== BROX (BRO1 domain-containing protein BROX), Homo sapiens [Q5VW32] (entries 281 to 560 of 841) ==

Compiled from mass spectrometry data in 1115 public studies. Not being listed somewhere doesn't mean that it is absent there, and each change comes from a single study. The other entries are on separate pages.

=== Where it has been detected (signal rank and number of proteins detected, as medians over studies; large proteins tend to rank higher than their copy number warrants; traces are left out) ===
double-positive cells — no. 2100 of 5800 (1 study)
PeTa cells — no. 1700 of 3700 (1 study)
EOL-1 cells — no. 2200 of 5900 (1 study)
HMEC-1 cells — no. 1600 of 3300 (1 study)
SW480 cells — no. 2400 of 6900 (7 studies, 1600 to 2800)
jejunal enteroids — no. 2300 of 6700 (1 study)
lung adenocarcinoma cells — no. 2400 of 7100 (2 studies, 1800 to 3000)
SNU-C5 cells (Homo sapiens with Escherichia coli) — no. 2700 of 9100 (1 study)
neural progenitor cells — no. 2400 of 7300 (3 studies, 1400 to 2600)
MDA-MB-468 cells — no. 2100 of 5600 (5 studies, 1100 to 2200)
conventional CD4+ T cells — no. 1600 of 3000 (1 study)
bronchial epithelial cells (Homo sapiens with Severe acute respiratory syndrome-related coronavirus) — no. 2100 of 5400 (1 study)
SK-OV-3 cells — no. 2000 of 4800 (3 studies, 1800 to 2700)
pancreatic stellate cells — no. 1900 of 4200 (1 study)
HEK293T cells — no. 2100 of 5600 (40 studies, middle half 1600 to 2700)
gastric cancer cell lines — no. 2500 of 7500 (1 study)
MDA-MB-415 cells — no. 1800 of 4000 (1 study)
B cells — no. 2000 of 4900 (2 studies, 1900 to 2100)
ML-2 cells — no. 2200 of 5800 (1 study)
DLD-1 cells — no. 2500 of 7800 (4 studies, 2100 to 3700)
tumor interstitial fluid — no. 1400 of 2200 (1 study)
embryonic stem cells — no. 2600 of 8100 (4 studies, 1800 to 3500)
high-grade glioma — no. 1700 of 3500 (2 studies, 1500 to 1900)
bronchial epithelial cells — no. 2100 of 5500 (1 study)
MUTZ-3 cells — no. 1900 of 4200 (1 study)
rectal cancer — no. 1800 of 4000 (1 study)
ileum — no. 1700 of 3500 (1 study)
OVCAR-3 cells — no. 2700 of 8700 (2 studies, 1800 to 3600)
skin — no. 1900 of 4200 (6 studies, 1600 to 2200)
MDA-MB-231 cells — no. 2000 of 4800 (30 studies, middle half 1600 to 2500)
KYSE-270 cells — no. 2600 of 8300 (1 study)
placenta barrier model — no. 2400 of 7000 (1 study)
ME-1 cells — no. 2200 of 5800 (1 study)
left ventricle myocardium — no. 1500 of 2700 (1 study)
NCI-H1568 cells — no. 2500 of 7200 (1 study)
NCI-H838 cells — no. 1600 of 3100 (1 study)
HEK293 Flp-In cells — no. 2700 of 8400 (1 study)
brain organoids (Homo sapiens with Oropouche virus) — no. 2100 of 5200 (1 study)
HUVEC-CS cells — no. 2300 of 5900 (1 study)
colon mucosa — no. 1800 of 3700 (4 studies, 1400 to 2100)
PANC-1 and stellate cell co-culture — no. 1300 of 2000 (1 study)
mobilized peripheral blood CD34+ cells — no. 2700 of 8300 (1 study)
colon — no. 2000 of 4400 (4 studies, 1500 to 2400)
MDA-MB-231-LM2 cells — no. 2200 of 5600 (1 study)
medulloblastoma — no. 2600 of 7700 (2 studies, 2000 to 3100)
NCI-H2030 cells — no. 2200 of 5600 (2 studies, 2100 to 2300)
Huh7 cells (Homo sapiens with SARS coronavirus) — no. 2400 of 6500 (1 study)
IGROV1 cells — no. 2100 of 5200 (1 study)
SK-N-SH cells (Homo sapiens with West Nile virus) — no. 1700 of 3200 (1 study)
IMR-32 cells — no. 1700 of 3200 (1 study)
MCF-7 cells — no. 2200 of 5400 (23 studies, middle half 1900 to 2800)
Huh7 xenograft tumor (Homo sapiens with Mus musculus) — no. 2000 of 4400 (1 study)
RKO cells — no. 2300 of 5900 (7 studies, 1400 to 4200)
UPMM3 cells — no. 1700 of 3200 (1 study)
cardiac organoids — no. 2400 of 6600 (1 study)
valve interstitial cells — no. 2600 of 7600 (1 study)
MM6 cells — no. 2300 of 5900 (1 study)
skin tumor — no. 2400 of 6500 (1 study)
exocrine pancreas parenchyma — no. 1500 of 2500 (1 study)
SW1710 cells — no. 1500 of 2500 (1 study)
infrarenal aorta — no. 1500 of 2300 (1 study)
LS1034 cells — no. 2700 of 7900 (1 study)
UPMM2 cells — no. 1600 of 3000 (1 study)
thoracic aorta — no. 2500 of 6800 (1 study)
SK-N-SH cells — no. 1700 of 3300 (1 study)
femoral artery — no. 1800 of 3600 (1 study)
Jurkat cells — no. 2500 of 6700 (12 studies, middle half 2300 to 3100)
PLB-985 cells — no. 2300 of 5900 (1 study)
1321N1 cells — no. 3100 of 11000 (1 study)
neurons — no. 2300 of 5800 (1 study)
ES-2 cells — no. 2100 of 4800 (1 study)
frontal cortex — no. 2000 of 4100 (3 studies, 1300 to 2200)
SNU-C5 cells — no. 2700 of 8000 (1 study)
cancer cell lines — no. 2500 of 6900 (2 studies, 2200 to 2800)
TIG-3 cells — no. 2500 of 6700 (1 study)
midbrain organoids — no. 1500 of 2500 (1 study)
lung — no. 2200 of 5300 (6 studies, 1300 to 3300)
peripheral blood mononuclear cells — no. 2400 of 6100 (4 studies, 1400 to 3100)
Mono-Mac-6 cells — no. 2400 of 6000 (1 study)
Huh7 cells — no. 2600 of 7400 (9 studies, middle half 2300 to 3200)
peripheral blood AML blasts — no. 2300 of 5500 (1 study)
MRC-5 cells (Homo sapiens with Simian adenovirus Y25 with Severe acute respiratory syndrome coronavirus 2) — no. 2400 of 5900 (1 study)
right ventricle myocardium — no. 1600 of 2600 (1 study)
293T cells — no. 2200 of 5400 (2 studies, 1600 to 2800)
LP-1 cells — no. 2800 of 8100 (1 study)
HFFF-TERT fibroblasts (Homo sapiens with Human betaherpesvirus 5) — no. 2600 of 7000 (2 studies, 2300 to 2900)
adipose tissue mast cells — no. 1700 of 3000 (1 study)
CD8+ CAR-T cells — no. 2500 of 6400 (1 study)
RCC4 cells — no. 2500 of 6300 (1 study)
HFFF2 cells (Homo sapiens with Human betaherpesvirus 5) — no. 2600 of 6800 (1 study)
OV81.2 cells — no. 2600 of 7200 (1 study)
WaGa cells (Homo sapiens with Merkel cell polyomavirus) — no. 2000 of 4200 (1 study)
regulatory T cells — no. 1700 of 3100 (1 study)
sonicate fluid — no. 1600 of 2700 (1 study)
iPSC-derived macrophages — no. 2100 of 4500 (4 studies, 830 to 2500)
RPE1 cells — no. 2200 of 5100 (2 studies, 2000 to 2400)
endothelial cells — no. 2000 of 4300 (1 study)
low-density neutrophils — no. 1800 of 3200 (1 study)
skin mast cells — no. 1700 of 2900 (1 study)
Huh7 cells (Homo sapiens with MERS coronavirus) — no. 2600 of 6900 (1 study)
anus — no. 1600 of 2600 (1 study)
internal thoracic artery endothelial cells — no. 1700 of 3000 (1 study)
liver — no. 2200 of 4900 (13 studies, middle half 1600 to 2900)
AC16 cells (Homo sapiens with Severe acute respiratory syndrome coronavirus 2) — no. 2100 of 4400 (1 study)
dental pulp stem cells — no. 2100 of 4400 (1 study)
Caco-2 cells — no. 2400 of 6000 (4 studies, 1900 to 2900)
SK-N-SH cells (Homo sapiens with Japanese encephalitis virus) — no. 1800 of 3200 (1 study)
cholangiocytes — no. 2700 of 7500 (1 study)
breast — no. 2400 of 5900 (3 studies, 1400 to 2500)
HGEK-16 gingival keratinocytes (Homo sapiens with Aggregatibacter actinomycetemcomitans) — no. 1800 of 3300 (1 study)
THP-1 macrophages (Homo sapiens with Vaccinia virus) — no. 2700 of 7200 (1 study)
granulosa cells — no. 2100 of 4600 (3 studies, 1600 to 3000)
peripheral blood leukemia cells — no. 2400 of 5600 (3 studies, 2200 to 2400)
premotor cortex — no. 1900 of 3700 (1 study)
A549 cells (Homo sapiens with Simian adenovirus Y25 with Severe acute respiratory syndrome coronavirus 2) — no. 2500 of 6400 (1 study)
HAP1 cells — no. 2700 of 7100 (10 studies, middle half 2500 to 3300)
skin-derived mast cells — no. 2000 of 4100 (1 study)
PL-21 cells — no. 2400 of 5700 (1 study)
BLM cells — no. 2800 of 7700 (1 study)
stratum corneum — no. 1900 of 3500 (1 study)
diffuse intrinsic pontine glioma cells — no. 1600 of 2600 (1 study)
UMRC-2 cells — no. 1600 of 2400 (1 study)
AML cells — no. 2500 of 5800 (4 studies, 880 to 3100)
esophageal epithelium — no. 1600 of 2500 (1 study)
aortic endothelial cells — no. 2500 of 6100 (2 studies, 1600 to 3400)
HEL cells — no. 2400 of 5500 (1 study)
Kasumi-1 cells — no. 2300 of 5200 (2 studies, 1800 to 2900)
Panc-1 cells — no. 2500 of 6200 (6 studies, 1400 to 3300)
SK-MEL-147 cells — no. 2900 of 8000 (1 study)
293T cells (Homo sapiens with Severe acute respiratory syndrome coronavirus 2) — no. 2800 of 7600 (1 study)
urinary bladder — no. 2200 of 4600 (1 study)
GP2d cells — no. 2500 of 6200 (1 study)
prefrontal cortex — no. 3000 of 8500 (1 study)
LX-2 cells — no. 2800 of 7300 (2 studies, 2200 to 3400)
U1 cells (Homo sapiens with Human immunodeficiency virus 1) — no. 2600 of 6400 (1 study)
BJ fibroblasts — no. 1600 of 2500 (1 study)
Caki-1 cells — no. 1900 of 3400 (1 study)
foreskin fibroblasts — no. 1800 of 3000 (3 studies, 1700 to 1900)
Ewing sarcoma cells — no. 2800 of 7300 (1 study)
THP-1 cells (Homo sapiens with Semliki Forest virus) — no. 2300 of 4900 (1 study)
left ventricle — no. 2600 of 6200 (3 studies, 2400 to 3500)
A673 cells — no. 2500 of 5900 (2 studies, 1800 to 3200)
skeletal muscle — no. 2100 of 4200 (5 studies, 790 to 3200)
induced neurons — no. 2800 of 7600 (3 studies, 2600 to 3100)
pericytes — no. 2600 of 6500 (1 study)
synovial fibroblasts — no. 2500 of 6000 (1 study)
patient-derived glioblastoma cells — no. 2100 of 4100 (1 study)
kidney cortex — no. 2600 of 6200 (1 study)
ECRF24 cells — no. 1900 of 3300 (1 study)
HPAC cells — no. 2600 of 6100 (1 study)
MKL-1 cells (Homo sapiens with Merkel cell polyomavirus) — no. 2100 of 3900 (1 study)
A549-ACE2 cells (Homo sapiens with Severe acute respiratory syndrome-related coronavirus) — no. 2500 of 5700 (1 study)
pancreatic stroma — no. 2400 of 5300 (1 study)
OE33 cells — no. 2200 of 4600 (2 studies, 860 to 3600)
bone marrow mesenchymal stromal cells — no. 2500 of 5800 (1 study)
exocrine pancreas — no. 2500 of 5800 (2 studies, 2200 to 2900)
skin fibroblasts — no. 2200 of 4400 (5 studies, 1800 to 3000)
Calu-3 cells — no. 2900 of 7400 (2 studies, 2200 to 3600)
PL45 cells — no. 1700 of 2500 (1 study)
NCI-H292 cells — no. 2600 of 6000 (1 study)
SUM159PT cells — no. 2500 of 5600 (5 studies, 2200 to 3100)
Patu-T cells — no. 1800 of 2800 (1 study)
luminal progenitor cells — no. 2600 of 5800 (1 study)
podocytes — no. 1700 of 2700 (2 studies, 1700 to 1800)
giant cell tumor of bone cells — no. 2800 of 7000 (1 study)
honeycomb cyst airway — no. 2000 of 3500 (1 study)
A549 cells (Homo sapiens with Severe acute respiratory syndrome coronavirus 2) — no. 2100 of 4100 (4 studies, 1800 to 2700)
fibroblasts — no. 2800 of 6800 (5 studies, 1700 to 3000)
stem cell-derived cerebral organoids — no. 2500 of 5600 (1 study)
BE(2)-C cells — no. 2500 of 5400 (2 studies, 2300 to 2700)
HEL92.1.7 cells — no. 2600 of 5800 (1 study)
SCC61 cells — no. 1900 of 3300 (1 study)
KG-1a cells — no. 2600 of 6000 (1 study)
cultured breast cell line — no. 2800 of 6900 (1 study)
HCT116 cells — no. 2600 of 5700 (29 studies, middle half 2100 to 2900)
aortic smooth muscle cells — no. 2500 of 5300 (1 study)
KGN cells — no. 2200 of 4100 (3 studies, 1900 to 2200)
OVCAR-8 cells — no. 2700 of 6300 (2 studies, 2500 to 2900)
lung microvascular endothelial cells — no. 2300 of 4600 (1 study)
pericytes (Homo sapiens with Human immunodeficiency virus 1 with Severe acute respiratory syndrome coronavirus 2) — no. 2700 of 6500 (1 study)
cultured adipocytes — no. 2600 of 6000 (1 study)
MRC-5 cells — no. 2300 of 4700 (2 studies, 2300 to 2400)
HBEC3-KT cells — no. 2300 of 4600 (1 study)
fibroblasts (Homo sapiens with Murine respirovirus) — no. 2900 of 7300 (1 study)
hepatocyte spheroids — no. 2000 of 3400 (2 studies, 1700 to 2400)
circulating osteoprogenitor cells — no. 1800 of 2900 (1 study)
HFFF-TERT fibroblasts — no. 2800 of 6900 (2 studies, 1600 to 4100)
CD4+ T cells — no. 2500 of 5300 (2 studies, 1800 to 3200)
HGEK-16 gingival keratinocytes — no. 1900 of 3100 (1 study)
SeAx cells — no. 2000 of 3500 (1 study)
2102Ep cells — no. 1900 of 3200 (1 study)
HGEK-16 gingival keratinocytes (Homo sapiens with Aggregatibacter aphrophilus) — no. 2000 of 3300 (1 study)
glioblastoma stem cells — no. 2000 of 3400 (1 study)
soleus muscle — no. 2400 of 4700 (2 studies, 1400 to 3400)
SK-MEL-239 cells — no. 2400 of 4700 (1 study)
ACH-3P cells — no. 1800 of 2600 (1 study)
CD8+ T cell clones — no. 1800 of 2800 (1 study)
primary hepatocytes — no. 2500 of 5400 (2 studies, 2400 to 2600)
CD3+ T cells — no. 1900 of 3100 (1 study)
limbal epithelial stem cells — no. 2200 of 4100 (1 study)
cultured cancer cells — no. 3200 of 8300 (1 study)
HEK293T cells (Homo sapiens with Severe acute respiratory syndrome coronavirus 2) — no. 2500 of 5200 (1 study)
kidney — no. 2200 of 3900 (5 studies, 1100 to 4500)
thyroid gland — no. 2200 of 4100 (2 studies, 1700 to 2700)
C-28/I2 cells — no. 2100 of 3800 (1 study)
RC-K8 cells — no. 3100 of 7800 (1 study)
A549-hACE2 cells — no. 2900 of 6700 (1 study)
fibroblastic foci — no. 1800 of 2700 (1 study)
medulloblastoma tumor — no. 3200 of 8300 (1 study)
olfactory neuroepithelial cells — no. 1900 of 2900 (1 study)
HFFF-TERT fibroblasts (Homo sapiens with Vaccinia virus) — no. 2900 of 6900 (2 studies, 1700 to 4100)
HCCLM3 cells — no. 2700 of 5800 (1 study)
MAST109 cells — no. 3300 of 8700 (1 study)
pancreatic duct-like organoids — no. 2500 of 5000 (2 studies, 2200 to 2800)
pericytes (Homo sapiens with Severe acute respiratory syndrome coronavirus 2) — no. 2800 of 6500 (1 study)
HEK293A cells — no. 2300 of 4400 (1 study)
entorhinal cortex — no. 2400 of 4800 (1 study)
HL-60 cells — no. 2700 of 5700 (3 studies, 2500 to 3000)
epithelial cells — no. 1900 of 2900 (1 study)
hepatocytes — no. 2200 of 3800 (4 studies, 2000 to 2700)
HGEK-16 gingival keratinocytes (Homo sapiens with Aggregatibacter aphrophilus with Aggregatibacter actinomycetemcomitans) — no. 2000 of 3300 (1 study)
JSQ-3 cells — no. 2000 of 3300 (1 study)
BT40 cells — no. 2400 of 4600 (1 study)
SK-N-BE(2) cells (Homo sapiens with Human alphaherpesvirus 3) — no. 2700 of 5600 (1 study)
HMy2.C1R cells — no. 3100 of 7700 (1 study)
NT2-D1 cells — no. 2500 of 4800 (1 study)
A549-hACE2 cells (Homo sapiens with Severe acute respiratory syndrome coronavirus 2) — no. 2900 of 6700 (1 study)
JeKo-1 cells — no. 2700 of 5500 (1 study)
keratinocytes — no. 2300 of 4200 (5 studies, 1700 to 2900)
SET-2 cells — no. 2800 of 5900 (1 study)
ACHN cells — no. 2100 of 3400 (1 study)
SW1990 cells — no. 3000 of 7000 (1 study)
Caki-2 cells — no. 2100 of 3300 (1 study)
pancreatic cancer cell lines — no. 2100 of 3500 (1 study)
ERα-CALUX cells — no. 2500 of 4700 (1 study)
iPSC-derived midbrain progenitor cells — no. 3000 of 6700 (1 study)
meibomian gland carcinoma cells — no. 2200 of 3800 (1 study)
KCNR cells — no. 3400 of 8700 (1 study)
oral squamous cell carcinoma — no. 2400 of 4600 (1 study)
heart — no. 2400 of 4200 (3 studies, 1400 to 2400)
iPSC-derived astrocytes — no. 3000 of 6900 (2 studies, 1700 to 4300)
adipocytes — no. 2200 of 3700 (2 studies, 1900 to 2600)
IMR-90 cells — no. 3100 of 7500 (1 study)
HPNE cells — no. 2600 of 4900 (1 study)
perirhinal cortex — no. 2600 of 4900 (1 study)
bone marrow plasma cells — no. 2800 of 5900 (1 study)
ABC-1 cells — no. 2100 of 3300 (1 study)
pancreatic islets — no. 2800 of 5800 (2 studies, 2300 to 3200)
paraganglioma — no. 2100 of 3500 (1 study)
HFF-1 cells (Homo sapiens with Human betaherpesvirus 5) — no. 2600 of 5100 (1 study)
CA1 region of hippocampus — no. 2700 of 5300 (1 study)
Huh7 cells (Homo sapiens with Severe acute respiratory syndrome coronavirus 2) — no. 3200 of 7600 (1 study)
RPTEC/TERT1 cells — no. 2300 of 4000 (1 study)
myoblasts — no. 2100 of 3400 (1 study)
ovarian clear cell carcinoma cells — no. 2900 of 6100 (1 study)
liver spheroids — no. 2800 of 5900 (1 study)
MOLT-4 cells — no. 2800 of 5600 (2 studies, 2700 to 2800)
hematopoietic stem cells — no. 2200 of 3500 (1 study)
LN-229 cells — no. 2000 of 2900 (1 study)
fibroblasts (Homo sapiens with human cytomegalovirus) — no. 3000 of 6600 (1 study)
iPSC-derived cardiac cells — no. 3100 of 6800 (1 study)
iPSC-derived cardiomyocytes — no. 2900 of 6100 (4 studies, 2100 to 4700)
HUVEC — no. 3000 of 6300 (6 studies, 1400 to 3800)
hippocampus — no. 2600 of 4800 (3 studies, 1700 to 3100)
colon submucosa/wall — no. 2100 of 3000 (1 study)
vertebra bone marrow — no. 2800 of 5400 (1 study)
A1847 cells — no. 2500 of 4400 (1 study)
SW480 and SW620 cells — no. 2300 of 3700 (1 study)
HFF-1 cells (Homo sapiens with Monkeypox virus) — no. 2100 of 3000 (1 study)
OKF6/TERT1 cells — no. 2400 of 4100 (1 study)
HT-1080 cells — no. 2700 of 5000 (5 studies, 1300 to 4300)
pancreatic cancer cells — no. 3000 of 6300 (1 study)
myotubes — no. 2600 of 4800 (1 study)
EA.hy926 cells — no. 3400 of 7900 (2 studies, 2600 to 4200)
AML blasts — no. 2900 of 5800 (2 studies, 2200 to 3500)
imBMEP-A cells — no. 2300 of 3500 (1 study)
stem cell-derived cardiomyocyte aggregates — no. 2400 of 4000 (1 study)
brain endothelial cells — no. 3500 of 8500 (1 study)
H4 cells — no. 2700 of 5100 (1 study)
MelJuSo cells — no. 2700 of 5000 (2 studies, 2400 to 3000)